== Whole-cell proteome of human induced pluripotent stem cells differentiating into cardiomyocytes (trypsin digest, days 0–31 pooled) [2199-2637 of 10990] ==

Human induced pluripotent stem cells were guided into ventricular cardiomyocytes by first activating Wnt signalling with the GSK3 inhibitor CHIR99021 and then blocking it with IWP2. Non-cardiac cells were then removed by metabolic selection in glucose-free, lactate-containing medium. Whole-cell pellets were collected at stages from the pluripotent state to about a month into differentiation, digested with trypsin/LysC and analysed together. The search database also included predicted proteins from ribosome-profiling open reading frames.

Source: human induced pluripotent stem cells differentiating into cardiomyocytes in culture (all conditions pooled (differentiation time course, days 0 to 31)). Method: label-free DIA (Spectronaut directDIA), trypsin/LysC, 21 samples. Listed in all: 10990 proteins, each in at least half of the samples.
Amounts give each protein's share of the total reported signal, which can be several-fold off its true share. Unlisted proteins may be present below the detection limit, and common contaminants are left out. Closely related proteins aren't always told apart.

rank	symbol	description	amount (ppm)
2199	NCAPD2	Condensin complex subunit 1	77
2200	AP1G1	AP-1 complex subunit gamma-1	77
2201	VWA8	von Willebrand factor A domain-containing protein 8	77
2202	RBM22	Pre-mRNA-splicing factor RBM22	77
2203	MRRF	Ribosome-recycling factor, mitochondrial	77
2204	MSTRG.21673.5_21		77
2205	EXOSC1	Exosome complex component CSL4	77
2206	CTDSPL2	CTD small phosphatase-like protein 2	77
2207	SUN2	Sad1 and UNC84 domain containing 2	77
2208	NIPSNAP3A	Protein NipSnap homolog 3A	77
2209	DCTPP1	dCTP pyrophosphatase 1	77
2210	COL4A2	Collagen alpha-2(IV) chain	77
2211	ZNF428	Zinc finger protein 428	77
2212	STK3	Serine/threonine-protein kinase 3	77
2213	HSPA2	Heat shock-related 70 kDa protein 2	77
2214	P3H3	Prolyl 3-hydroxylase 3	77
2215	ZMYM4	Zinc finger MYM-type protein 4	77
2216	PPIL3	Peptidyl-prolyl cis-trans isomerase-like 3	77
2217	SMAP	Small acidic protein	76
2218	POU2F1	POU domain, class 2, transcription factor 1	76
2219	LEMD3	Inner nuclear membrane protein Man1	76
2220	FECH	Ferrochelatase, mitochondrial	76
2221	SRPK1	SRSF protein kinase 1	76
2222	NOL9	Polynucleotide 5'-hydroxyl-kinase NOL9	76
2223	ABHD10	Palmitoyl-protein thioesterase ABHD10, mitochondrial	76
2224	MRPS5	Small ribosomal subunit protein uS5m	76
2225	PSMB5	Proteasome subunit beta type-5	76
2226	FIS1	Mitochondrial fission 1 protein	76
2227	COX7A2L	Cytochrome c oxidase subunit 7A2-like, mitochondrial	76
2228	COQ6	Ubiquinone biosynthesis monooxygenase COQ6, mitochondrial	76
2229	SRSF4	Serine/arginine-rich splicing factor 4	76
2230	NELFE	Negative elongation factor E	76
2231	RECQL	ATP-dependent DNA helicase Q1	76
2232	STUB1	E3 ubiquitin-protein ligase CHIP	76
2233	CDK5RAP3	CDK5 regulatory subunit-associated protein 3	76
2234	CHORDC1	Cysteine and histidine-rich domain-containing protein 1	76
2235	MEST	Mesoderm-specific transcript homolog protein	76
2236	MRPL9	Large ribosomal subunit protein bL9m	76
2237	VPS4B	Vacuolar protein sorting-associated protein 4B	76
2238	CGGBP1	CGG triplet repeat-binding protein 1	76
2239	TIMM10	Mitochondrial import inner membrane translocase subunit Tim10	76
2240	XAB2	Pre-mRNA-splicing factor SYF1	75
2241	GNA13	Guanine nucleotide-binding protein subunit alpha-13	75
2242	RRP7A	Ribosomal RNA-processing protein 7 homolog A	75
2243	MRPL14	Large ribosomal subunit protein uL14m	75
2244	HTATSF1	17S U2 SnRNP complex component HTATSF1	75
2245	GPC6	Glypican-6	75
2246	RBM38	RNA-binding protein 38	75
2247	ATP6V0A1	V-type proton ATPase subunit a	75
2248	MSTRG.12514.6_16		75
2249	SDCBP	Syntenin-1	75
2250	ROMO1	Reactive oxygen species modulator 1	75
2251	FLII	Protein flightless-1 homolog	75
2252	NOP10	H/ACA ribonucleoprotein complex subunit 3	75
2253	DNAJC7	DnaJ homolog subfamily C member 7	75
2254	XPO4	Exportin-4	75
2255	C11orf98	Uncharacterized protein C11orf98	74
2256	SMC2	Structural maintenance of chromosomes protein 2	74
2257	ARID2	AT-rich interactive domain-containing protein 2	74
2258	SCD	Stearoyl-CoA desaturase	74
2259	SEL1L	Protein sel-1 homolog 1	74
2260	PLOD3	Multifunctional procollagen lysine hydroxylase and glycosyltransferase LH3	74
2261	YME1L1	ATP-dependent zinc metalloprotease YME1L1	74
2262	MSTRG.7440.5_12		74
2263	CCDC6	Coiled-coil domain-containing protein 6	74
2264	SLC44A1	Choline transporter-like protein 1	74
2265	WTAP	Pre-mRNA-splicing regulator WTAP	74
2266	ZC3H4	Zinc finger CCCH domain-containing protein 4	74
2267	YTHDC1	YTH domain-containing family protein	74
2268	LIN28B	Lin-28 homolog B	74
2269	ENOPH1	Enolase-phosphatase E1	74
2270	PPP3CA	Protein phosphatase 3 catalytic subunit alpha	74
2271	TBC1D9B	TBC1 domain family member 9B	73
2272	MSTRG.9440.1_14		73
2273	POLD2	DNA polymerase delta subunit 2	73
2274	HSPA14	Heat shock 70 kDa protein 14	73
2275	SSU72	RNA polymerase II subunit A C-terminal domain phosphatase SSU72	73
2276	PPP1R10	Serine/threonine-protein phosphatase 1 regulatory subunit 10	73
2277	BPHL	Serine hydrolase BPHL	73
2278	MTHFD2	Bifunctional methylenetetrahydrofolate dehydrogenase/cyclohydrolase, mitochondrial	73
2279	GTF2F1	General transcription factor IIF subunit 1	73
2280	OLFML3	Olfactomedin-like protein 3	73
2281	MPHOSPH10	U3 small nucleolar ribonucleoprotein protein MPP10	73
2282	AKAP8	A-kinase anchor protein 8	73
2283	UBXN4	UBX domain-containing protein 4	73
2284	ENST00000641315_7		73
2285	RMDN1	Regulator of microtubule dynamics protein 1	73
2286	NUCB2	Nucleobindin-2	72
2287	ARPC5	Actin-related protein 2/3 complex subunit 5	72
2288	PDIA5	Protein disulfide-isomerase A5	72
2289	GAP43	Neuromodulin	72
2290	DCXR	L-xylulose reductase	72
2291	EIF2AK2	Interferon-induced, double-stranded RNA-activated protein kinase	72
2292	CYB5R1	NADH-cytochrome b5 reductase 1	72
2293	AP3B1	AP-3 complex subunit beta-1	72
2294	BRD2	Bromodomain-containing protein 2	72
2295	TOM1	Target of Myb1 membrane trafficking protein	72
2296	ATP6V1F	V-type proton ATPase subunit F	72
2297	TMOD1	Tropomodulin-1	72
2298	SDF2	Stromal cell-derived factor 2	72
2299	EXOC6B	Exocyst complex component 6B	72
2300	QSER1	Glutamine and serine rich 1	72
2301	UBA6	Ubiquitin-like modifier-activating enzyme 6	72
2302	FAM98A	Family with sequence similarity 98 member A	72
2303	PPP4C	Serine/threonine-protein phosphatase 4 catalytic subunit	72
2304	DENR	Density-regulated protein	72
2305	NIT2	Omega-amidase NIT2	72
2306	UMPS	Uridine 5'-monophosphate synthase	72
2307	PTPA	Serine/threonine-protein phosphatase 2A activator	72
2308	CDKN2AIPNL	CDKN2AIP N-terminal-like protein	72
2309	FOXRED1	FAD-dependent oxidoreductase domain-containing protein 1	72
2310	WDHD1	WD repeat and HMG-box DNA-binding protein 1	72
2311	DYNC1LI2	Cytoplasmic dynein 1 light intermediate chain 2	72
2312	CLUH	Clustered mitochondria protein homolog	72
2313	LIG1	DNA ligase 1	72
2314	SLC35A4	SLC35A4 upstream open reading frame protein	72
2315	TKFC	Triokinase/FMN cyclase	71
2316	ABCD3	ATP-binding cassette sub-family D member 3	71
2317	PLEKHA5	Pleckstrin homology domain-containing family A member 5	71
2318	GTF3C3	General transcription factor 3C polypeptide 3	71
2319	NPLOC4	Nuclear protein localization protein 4 homolog	71
2320	TMA16	Translation machinery-associated protein 16	71
2321	ARFIP1	Arfaptin-1	71
2322	HMGCL	Hydroxymethylglutaryl-CoA lyase, mitochondrial	71
2323	EFHD2	EF-hand domain-containing protein D2	71
2324	PHPT1	14 kDa phosphohistidine phosphatase	71
2325	HAGH	Hydroxyacylglutathione hydrolase, mitochondrial	71
2326	SNX27	Sorting nexin-27	71
2327	SRP19	Signal recognition particle 19 kDa protein	71
2328	ELOA	Elongin-A	71
2329	PPP6R3	Protein phosphatase 6 regulatory subunit 3	71
2330	C8orf82	UPF0598 protein C8orf82	71
2331	AHCYL1	S-adenosylhomocysteine hydrolase-like protein 1	71
2332	TBCD	Tubulin-specific chaperone D	71
2333	COA6	Cytochrome c oxidase assembly factor 6 homolog	71
2334	DR1	Protein Dr1	71
2335	CAT	Catalase	71
2336	PPP1R7	Protein phosphatase 1 regulatory subunit 7	71
2337	PPIE	Peptidyl-prolyl cis-trans isomerase E	71
2338	TNNC1	Troponin C, slow skeletal and cardiac muscles	71
2339	SNX5	Sorting nexin-5	70
2340	EHD1	EH domain-containing protein 1	70
2341	PLPBP	Pyridoxal phosphate homeostasis protein	70
2342	DDX52	Probable ATP-dependent RNA helicase DDX52	70
2343	VPS28	Vacuolar protein sorting-associated protein 28 homolog	70
2344	PPP2R5C	Serine/threonine-protein phosphatase 2A 56 kDa regulatory subunit gamma isoform	70
2345	GNG7	Guanine nucleotide-binding protein G(I)/G(S)/G(O) subunit gamma-7	70
2346	ENST00000345068_17		70
2347	ACADS	Short-chain specific acyl-CoA dehydrogenase, mitochondrial	70
2348	DHTKD1	2-oxoadipate dehydrogenase complex component E1	70
2349	COQ9	Ubiquinone biosynthesis protein COQ9, mitochondrial	70
2350	RSU1	Ras suppressor protein 1	70
2351	EPN1	Epsin-1	70
2352	MRPL3	Large ribosomal subunit protein uL3m	70
2353	NOP14	Nucleolar protein 14	70
2354	CDV3	CDV3 homolog	70
2355	PDCD10	Programmed cell death protein 10	70
2356	HTRA2	Serine protease HTRA2, mitochondrial	70
2357	ARF6	ADP-ribosylation factor 6	70
2358	VTI1B	Vesicle transport through interaction with t-SNAREs homolog 1B	69
2359	PAK4	Serine/threonine-protein kinase PAK 4	69
2360	MARCHF5	E3 ubiquitin-protein ligase MARCHF5	69
2361	RBFOX2	RNA binding protein fox-1 homolog 2	69
2362	TMEM128	Transmembrane protein 128	69
2363	TMBIM6	Bax inhibitor 1	69
2364	NDRG3	Protein NDRG3	69
2365	DNPEP	Aspartyl aminopeptidase	69
2366	MGME1	Mitochondrial genome maintenance exonuclease 1	69
2367	CBX2	Chromobox protein homolog 2	69
2368	HSPBP1	Hsp70-binding protein 1	69
2369	GSS	Glutathione synthetase	69
2370	GOLIM4	Golgi integral membrane protein 4	69
2371	WDR59	GATOR2 complex protein WDR59	69
2372	STAM	Signal transducing adapter molecule 1	69
2373	LARP7	La-related protein 7	69
2374	DDX3Y	ATP-dependent RNA helicase DDX3Y	69
2375	RBM34	RNA-binding protein 34	69
2376	TTC1	Tetratricopeptide repeat protein 1	69
2377	GFM2	Ribosome-releasing factor 2, mitochondrial	68
2378	ELP3	Elongator complex protein 3	68
2379	DHX37	Probable ATP-dependent RNA helicase DHX37	68
2380	MSTRG.22826.11_3		68
2381	YKT6	Synaptobrevin homolog YKT6	68
2382	DHCR7	7-dehydrocholesterol reductase	68
2383	STX3	Syntaxin-3	68
2384	VIRMA	Protein virilizer homolog	68
2385	PIP4P2	Type 2 phosphatidylinositol 4,5-bisphosphate 4-phosphatase	68
2386	CRAT	Carnitine O-acetyltransferase	68
2387	PTPN1	Tyrosine-protein phosphatase non-receptor type 1	68
2388	PLCB3	1-phosphatidylinositol 4,5-bisphosphate phosphodiesterase beta-3	68
2389	NDC1	Nucleoporin NDC1	68
2390	MFAP2	Microfibrillar-associated protein 2	68
2391	CDKN2AIP	CDKN2A-interacting protein	68
2392	MRPL49	Large ribosomal subunit protein mL49	68
2393	RNF5	E3 ubiquitin-protein ligase RNF5	68
2394	ACSL4	Long-chain-fatty-acid--CoA ligase 4	68
2395	AGO2	Protein argonaute-2	68
2396	GBA1	Lysosomal acid glucosylceramidase	68
2397	ENSA	Alpha-endosulfine	68
2398	TIMM23	Mitochondrial import inner membrane translocase subunit Tim23	68
2399	UNG	Uracil-DNA glycosylase	68
2400	NOL10	Nucleolar protein 10	68
2401	BAG2	BAG family molecular chaperone regulator 2	68
2402	NDUFS5	NADH dehydrogenase [ubiquinone] iron-sulfur protein 5	68
2403	CD2AP	CD2-associated protein	68
2404	TRNT1	CCA tRNA nucleotidyltransferase 1, mitochondrial	67
2405	PIGT	GPI-anchor transamidase component PIGT	67
2406	HEBP1	Heme-binding protein 1	67
2407	MCTS1	Malignant T-cell-amplified sequence 1	67
2408	TNPO3	Transportin-3	67
2409	PIP4K2A	Phosphatidylinositol 5-phosphate 4-kinase type-2 alpha	67
2410	GMPPB	Mannose-1-phosphate guanylyltransferase catalytic subunit beta	67
2411	AARS2	Alanine--tRNA ligase, mitochondrial	67
2412	CCDC51	Mitochondrial potassium channel	67
2413	ZW10	Centromere/kinetochore protein zw10 homolog	67
2414	NDUFAF7	Protein arginine methyltransferase NDUFAF7, mitochondrial	67
2415	HMGN3	High mobility group nucleosome-binding domain-containing protein 3	67
2416	MRPS25	Small ribosomal subunit protein mS25	67
2417	MRPL16	Large ribosomal subunit protein uL16m	67
2418	ZC3HC1	Zinc finger C3HC-type protein 1	67
2419	MAD1L1	Mitotic spindle assembly checkpoint protein MAD1	67
2420	DIDO1	Death-inducer obliterator 1	67
2421	DNAJC10	DnaJ homolog subfamily C member 10	67
2422	RRM1	Ribonucleoside-diphosphate reductase large subunit	67
2423	ATPAF1	ATP synthase mitochondrial F1 complex assembly factor 1	67
2424	DHX36	ATP-dependent DNA/RNA helicase DHX36	67
2425	ANXA7	Annexin A7	67
2426	PRPF38B	Pre-mRNA-splicing factor 38B	66
2427	MRPS6	Small ribosomal subunit protein bS6m	66
2428	IMP4	U3 small nucleolar ribonucleoprotein protein IMP4	66
2429	MRPS33	Small ribosomal subunit protein mS33	66
2430	NUP37	Nucleoporin Nup37	66
2431	OSGEP	tRNA N6-adenosine threonylcarbamoyltransferase	66
2432	TPD52	Tumor protein D52	66
2433	UHRF1	E3 ubiquitin-protein ligase UHRF	66
2434	AMT	Aminomethyltransferase, mitochondrial	66
2435	MMP15	Matrix metalloproteinase-15	66
2436	MRPL53	Large ribosomal subunit protein mL53	66
2437	LIMS1	LIM and senescent cell antigen-like-containing domain protein 1	66
2438	CNOT2	CCR4-NOT transcription complex subunit 2	66
2439	CBR3	Carbonyl reductase [NADPH] 3	66
2440	SYNE2	Nesprin-2	66
2441	NIPBL	Nipped-B-like protein	66
2442	ZBTB10	Zinc finger and BTB domain-containing protein 10	66
2443	MNT	Max-binding protein MNT	66
2444	UBE2V2	Ubiquitin-conjugating enzyme E2 variant 2	66
2445	PNO1	RNA-binding protein PNO1	66
2446	MRPS24	Small ribosomal subunit protein uS3m	66
2447	PRRC2B	Protein PRRC2B	66
2448	ORC3	Origin recognition complex subunit 3	66
2449	CTSV	Cathepsin L2	66
2450	NCBP2AS2	Protein NCBP2AS2	65
2451	UTP3	Something about silencing protein 10	65
2452	TRA2A	Transformer-2 protein homolog alpha	65
2453	TOMM5	Mitochondrial import receptor subunit TOM5 homolog	65
2454	DCAF7	DDB1- and CUL4-associated factor 7	65
2455	STX8	Syntaxin-8	65
2456	PTPRD	Receptor-type tyrosine-protein phosphatase delta	65
2457	ZCCHC3	Zinc finger CCHC domain-containing protein 3	65
2458	GYS1	Glycogen [starch] synthase, muscle	65
2459	AATF	Protein AATF	65
2460	P3H1	Prolyl 3-hydroxylase 1	65
2461	EHMT2	Histone-lysine N-methyltransferase EHMT2	65
2462	METAP2	Methionine aminopeptidase 2	65
2463	MINPP1	Multiple inositol polyphosphate phosphatase 1	65
2464	SLC29A1	Equilibrative nucleoside transporter 1	65
2465	GLIPR2	Golgi-associated plant pathogenesis-related protein 1	65
2466	PARD6G	Partitioning defective 6 homolog gamma	65
2467	PLBD1	Phospholipase B-like 1	65
2468	S100A13	Protein S100-A13	64
2469	MCTS2	Malignant T-cell-amplified sequence 2	64
2470	DIAPH1	Protein diaphanous homolog 1	64
2471	GTF2F2	General transcription factor IIF subunit 2	64
2472	MFF	Mitochondrial fission factor	64
2473	CHD1L	Chromodomain-helicase-DNA-binding protein 1-like	64
2474	EMC8	ER membrane protein complex subunit 8	64
2475	NMD3	60S ribosomal export protein NMD3	64
2476	KCTD12	BTB/POZ domain-containing protein KCTD12	64
2477	SKIC8	Superkiller complex protein 8	64
2478	MAK16	Protein MAK16 homolog	64
2479	EIF4EBP1	Eukaryotic translation initiation factor 4E-binding protein 1	64
2480	ISCA2	Iron-sulfur cluster assembly 2 homolog, mitochondrial	64
2481	LCMT1	Leucine carboxyl methyltransferase 1	64
2482	ARL1	ADP-ribosylation factor-like protein 1	64
2483	STRN3	Striatin-3	64
2484	MRM3	rRNA methyltransferase 3, mitochondrial	64
2485	FKBP5	Peptidyl-prolyl cis-trans isomerase FKBP5	64
2486	RANBP3	Ran-binding protein 3	64
2487	EXOSC9	Exosome complex component RRP45	64
2488	VPS29	Vacuolar protein sorting-associated protein 29	64
2489	RPF2	Ribosome production factor 2 homolog	63
2490	CDH3	Cadherin-3	63
2491	TIMMDC1	Complex I assembly factor TIMMDC1, mitochondrial	63
2492	CREM	cAMP-responsive element modulator	63
2493	GALNT1	Polypeptide N-acetylgalactosaminyltransferase 1	63
2494	MRC2	C-type mannose receptor 2	63
2495	RAB12	Ras-related protein Rab-12	63
2496	SCYL1	N-terminal kinase-like protein	63
2497	SRPK2	SRSF protein kinase 2	63
2498	MPG	DNA-3-methyladenine glycosylase	63
2499	SAP30BP	SAP30-binding protein	63
2500	MSTRG.28175.1_6		63
2501	SLC39A10	Zinc transporter ZIP10	63
2502	AACS	Acetoacetyl-CoA synthetase	63
2503	CD2BP2	CD2 antigen cytoplasmic tail-binding protein 2	63
2504	NAT14	Probable N-acetyltransferase 14	63
2505	ATP6V1C1	V-type proton ATPase subunit C 1	63
2506	ISCU	Iron-sulfur cluster assembly enzyme ISCU	63
2507	SUMF2	Inactive C-alpha-formylglycine-generating enzyme 2	63
2508	NUP58	Nucleoporin p58/p45	63
2509	RTF1	RNA polymerase-associated protein RTF1 homolog	63
2510	LEO1	RNA polymerase-associated protein LEO1	62
2511	TFB1M	Dimethyladenosine transferase 1, mitochondrial	62
2512	TES	Testin	62
2513	CHP1	Calcineurin B homologous protein 1	62
2514	MYOF	Myoferlin	62
2515	ADRM1	Proteasomal ubiquitin receptor ADRM1	62
2516	ISY1	Pre-mRNA-splicing factor ISY1 homolog	62
2517	POLR1D	DNA-directed RNA polymerases I and III subunit RPAC2	62
2518	VAMP8	Vesicle-associated membrane protein 8	62
2519	RAP2C	Ras-related protein Rap-2c	62
2520	CHD7	Chromodomain-helicase-DNA-binding protein 7	62
2521	MAIP1	m-AAA protease-interacting protein 1, mitochondrial	62
2522	DPM3	Dolichol-phosphate mannosyltransferase subunit 3	62
2523	RAB34	Ras-related protein Rab-34	62
2524	EEA1	Early endosome antigen 1	62
2525	PDXK	Pyridoxal kinase	62
2526	EPHA2	Ephrin type-A receptor 2	62
2527	WIZ	Protein Wiz	62
2528	MORC2	ATPase MORC2	62
2529	DNAAF5	Dynein axonemal assembly factor 5	62
2530	ZRANB2	Zinc finger Ran-binding domain-containing protein 2	62
2531	NEXN	Nexilin	62
2532	PPM1A	Protein phosphatase 1A	62
2533	MRPL28	Large ribosomal subunit protein bL28m	62
2534	NUDT1	Oxidized purine nucleoside triphosphate hydrolase	61
2535	POGLUT1	Protein O-glucosyltransferase 1	61
2536	ENST00000518096_8		61
2537	MTIF2	Translation initiation factor IF-2, mitochondrial	61
2538	ATP6V1H	V-type proton ATPase subunit H	61
2539	ATP2C1	Calcium-transporting ATPase type 2C member 1	61
2540	SVIL	Supervillin	61
2541	NFS1	Cysteine desulfurase	61
2542	PAWR	PRKC apoptosis WT1 regulator protein	61
2543	POLR1G	DNA-directed RNA polymerase I subunit RPA34	61
2544	THOC7	THO complex subunit 7	61
2545	COL4A1	Collagen type IV alpha 1 chain	61
2546	MBOAT7	Membrane-bound acylglycerophosphatidylinositol O-acyltransferase MBOAT7	61
2547	LSG1	Large subunit GTPase 1 homolog	61
2548	ABT1	Activator of basal transcription 1	61
2549	DHRS7	Dehydrogenase/reductase SDR family member 7	61
2550	PMVK	Phosphomevalonate kinase	61
2551	EIF2B4	Translation initiation factor eIF2B subunit delta	61
2552	TRIP6	Thyroid receptor-interacting protein 6	61
2553	LNPK	Endoplasmic reticulum junction formation protein lunapark	61
2554	CLNS1A	Methylosome subunit pICln	61
2555	MYO5A	Unconventional myosin-Va	61
2556	SURF1	Surfeit locus protein 1	60
2557	PSPH	Phosphoserine phosphatase	60
2558	TMEM214	Transmembrane protein 214	60
2559	ENDOG	Endonuclease G, mitochondrial	60
2560	EXOSC2	Exosome complex component RRP4	60
2561	MRPL27	Large ribosomal subunit protein bL27m	60
2562	SORL1	Sortilin-related receptor	60
2563	COL1A1	Collagen alpha-1(I) chain	60
2564	CERS4	Ceramide synthase 4	60
2565	SEC24D	Protein transport protein Sec24D	60
2566	LUZP1	Leucine zipper protein 1	60
2567	CORO7	Coronin-7	60
2568	STX12	Syntaxin-12	60
2569	FTL	Ferritin light chain	60
2570	AHDC1	Transcription factor Gibbin	60
2571	RTTN	Rotatin	60
2572	LTBP1	Latent-transforming growth factor beta-binding protein 1	60
2573	AASDHPPT	L-aminoadipate-semialdehyde dehydrogenase-phosphopantetheinyl transferase	60
2574	LYN	Tyrosine-protein kinase Lyn	60
2575	POFUT2	GDP-fucose protein O-fucosyltransferase 2	60
2576	PLXNB2	Plexin-B2	60
2577	UHRF2	E3 ubiquitin-protein ligase UHRF2	60
2578	KLHL7	Kelch-like protein 7	60
2579	RDH14	Retinol dehydrogenase 14	60
2580	SELENON	Selenoprotein N	60
2581	IDI1	Isopentenyl-diphosphate Delta-isomerase 1	60
2582	DCP1B	mRNA-decapping enzyme 1B	60
2583	PACSIN3	Protein kinase C and casein kinase substrate in neurons protein 3	60
2584	SMAD1	Mothers against decapentaplegic homolog 1	60
2585	SEC23B	Protein transport protein Sec23B	60
2586	SFXN2	Sideroflexin-2	59
2587	GRB2	Growth factor receptor-bound protein 2	59
2588	POLR2C	DNA-directed RNA polymerase II subunit RPB3	59
2589	FABP3	Fatty acid-binding protein, heart	59
2590	DOCK1	Dedicator of cytokinesis 1	59
2591	EIF2B1	Translation initiation factor eIF2B subunit alpha	59
2592	PPP2R5E	Serine/threonine-protein phosphatase 2A 56 kDa regulatory subunit epsilon isoform	59
2593	MAN2C1	Alpha-mannosidase 2C1	59
2594	MPI	Mannose-6-phosphate isomerase	59
2595	PALLD	Palladin	59
2596	SYNE1	Nesprin-1	59
2597	ARMC1	Armadillo repeat-containing protein 1	59
2598	ZNF385D	Zinc finger protein 385D	59
2599	NDUFA11	NADH dehydrogenase [ubiquinone] 1 alpha subcomplex subunit 11	59
2600	NUP188	Nucleoporin NUP188	59
2601	UBXN7	UBX domain-containing protein 7	59
2602	NID1	Nidogen-1	59
2603	COTL1	Coactosin-like protein	59
2604	AGPAT5	1-acyl-sn-glycerol-3-phosphate acyltransferase epsilon	59
2605	NELFB	Negative elongation factor B	59
2606	RPRD2	Regulation of nuclear pre-mRNA domain-containing protein 2	59
2607	ATL3	Atlastin-3	59
2608	RPF1	Ribosome production factor 1	59
2609	ELMOD2	ELMO domain-containing protein 2	59
2610	EIF2B3	Translation initiation factor eIF2B subunit gamma	59
2611	A0A1W2PRB8	Cofactor required for Sp1 transcriptional activation subunit 6	59
2612	A0A087WZ62	Mannosyltransferase	59
2613	PSMD9	26S proteasome non-ATPase regulatory subunit 9	59
2614	ADD2	Beta-adducin	59
2615	ZIC2	Zinc finger protein ZIC 2	58
2616	ARPC1B	Actin-related protein 2/3 complex subunit 1B	58
2617	GPAA1	GPI-anchor transamidase component GPAA1	58
2618	MRPS26	Small ribosomal subunit protein mS26	58
2619	BLVRA	Biliverdin reductase A	58
2620	NRBP1	Nuclear receptor-binding protein	58
2621	TRIOBP	TRIO and F-actin-binding protein	58
2622	PPP4R2	Serine/threonine-protein phosphatase 4 regulatory subunit 2	58
2623	CMPK1	UMP-CMP kinase	58
2624	BABAM1	BRISC and BRCA1-A complex member 1	58
2625	KIAA1671	Uncharacterized protein KIAA1671	58
2626	TMEM126A	Transmembrane protein 126A	58
2627	COPS6	COP9 signalosome complex subunit 6	58
2628	GFER	FAD-linked sulfhydryl oxidase ALR	58
2629	RNF20	E3 ubiquitin-protein ligase BRE1A	58
2630	CHID1	Chitinase domain-containing protein 1	58
2631	TAMM41	Phosphatidate cytidylyltransferase, mitochondrial	58
2632	FHL2	Four and a half LIM domains protein 2	58
2633	EXOSC5	Exosome complex component RRP46	58
2634	PC	Pyruvate carboxylase, mitochondrial	58
2635	URB1	Nucleolar pre-ribosomal-associated protein 1	58
2636	CACNG6	Voltage-dependent calcium channel gamma-6 subunit	58
2637	CDK6	Cyclin-dependent kinase 6	58